## GAK – Cyclin G associated kinase in Bos taurus

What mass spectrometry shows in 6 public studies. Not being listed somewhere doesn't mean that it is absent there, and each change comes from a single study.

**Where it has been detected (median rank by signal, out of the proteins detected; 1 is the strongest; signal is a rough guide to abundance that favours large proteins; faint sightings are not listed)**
kidney; no. 1500 of 5200 (1 study)
arcuate nucleus; no. 1500 of 4300 (1 study)
submandibular gland; no. 1800 of 3100 (1 study)
granulosa cells; no. 2200 of 4100 (1 study)
MDBK cells; no. 2100 of 3100 (1 study)
MDBK cells (Bos taurus with Caprine alphaherpesvirus 1); no. 2100 of 3100 (1 study)
myoblasts; no. 2900 of 4800 (1 study)